# Rattus norvegicus Heat shock 70 kDa protein 4L (Hspa4l)

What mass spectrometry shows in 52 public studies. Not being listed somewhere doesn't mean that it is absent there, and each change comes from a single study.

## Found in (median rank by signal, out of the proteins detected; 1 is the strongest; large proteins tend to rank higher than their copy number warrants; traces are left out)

• spermatids [#5 of 4200 (1 study)]
• spermatocytes [#6 of 4300 (1 study)]
• testis [#130 of 4400 (2 studies, 44 to 210)]
• Sertoli cells [#130 of 4400 (1 study)]
• cerebellar white matter [#160 of 4900 (1 study)]
• cerebellum molecular layer [#170 of 5100 (1 study)]
• neurointermediate lobe of pituitary [#240 of 7400 (2 studies, 180 to 300)]
• medial prefrontal cortex [#240 of 4500 (1 study)]
• ependymal cells [#140 of 1100 (1 study)]
• nucleus accumbens [#360 of 5900 (2 studies, 220 to 500)]
• hippocampus [#310 of 4200 (10 studies, middle half 240 to 410)]
• trigeminal ganglion [#340 of 4800 (1 study)]
• medial amygdala [#330 of 4500 (1 study)]
• neocortex [#300 of 3300 (1 study)]
• frontal cortex [#430 of 5800 (2 studies, 90 to 760)]
• skeletal muscle [#410 of 3400 (1 study)]
• cerebral cortex [#600 of 3900 (1 study)]
• PC12 cells [#730 of 3700 (2 studies, 410 to 1100)]
• brain [#690 of 3300 (5 studies, 260 to 880)]
• cochlea [#550 of 2000 (1 study)]
• cultured neuronal cells [#980 of 6300 (1 study)]
• cortical neurons [#790 of 3300 (2 studies, 590 to 1000)]
• spinal dorsal horn [#580 of 1700 (1 study)]
• bronchoalveolar lavage fluid [#540 of 1100 (1 study)]
• INS-1E cells [#1700 of 10000 (1 study)]
• bone marrow mesenchymal stromal cells [#1500 of 7300 (1 study)]
• cardiomyocytes [#1300 of 5500 (1 study)]
• INS-1 cells [#1500 of 5000 (1 study)]
• heart [#1600 of 5500 (2 studies, 1000 to 2100)]
• heart left ventricle [#1400 of 3300 (2 studies, 770 to 2100)]
• left atrium [#2000 of 5600 (1 study)]
• left ventricle [#2000 of 5400 (1 study)]
• right atrium [#2100 of 5700 (1 study)]
• oligodendrocyte precursor cells [#1700 of 3400 (1 study)]
• right ventricle [#2300 of 5300 (1 study)]
• R28 cells [#2300 of 4200 (1 study)]
• kidney [#2900 of 6500 (2 studies, 2300 to 3600)]
• thymus [#2500 of 3800 (1 study)]

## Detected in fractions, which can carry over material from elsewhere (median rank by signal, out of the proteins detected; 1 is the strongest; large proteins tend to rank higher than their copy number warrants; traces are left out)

• frontal cortex, synaptosomes [#150 of 6700 (1 study)]
• hippocampus, synaptoneurosomes [#270 of 3800 (1 study)]
• striatum, membranes [#460 of 2400 (1 study)]
• INS-1E cells, cytoplasm [#920 of 6800 (1 study)]
• hippocampus, synaptosomes [#600 of 2100 (1 study)]

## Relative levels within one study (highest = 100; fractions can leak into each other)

• testis 100, skeletal muscle 52, kidney 2, lung 1
• fractions of INS-1E cells: cytoplasm 100, whole 37, membranes 5, nucleus 3

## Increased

• doxorubicin vs saline — hearts of young Sprague-Dawley rats, males and females pooled — 1.6x (n=6)
• 7-day myotubes vs undifferentiated myoblasts — membrane-enriched fraction of rat L6 myoblast cell line differentiated into myotubes — 1.8x (n=3)

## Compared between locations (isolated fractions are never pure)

• cytoplasm vs total lysate — Rattus norvegicus INS-1E cells — 2.1x higher (n=3)
• membrane fraction vs total lysate — Rattus norvegicus INS-1E cells — 8.5x lower (n=3)
• nucleus vs total lysate — Rattus norvegicus INS-1E cells — 11x lower (n=3)
• lung vs kidney — Rattus norvegicus — 2.9x lower (n=4)
• leg muscle vs kidney — Rattus norvegicus — 31x higher (n=4)
• testis vs kidney — Rattus norvegicus — 57x higher (n=4)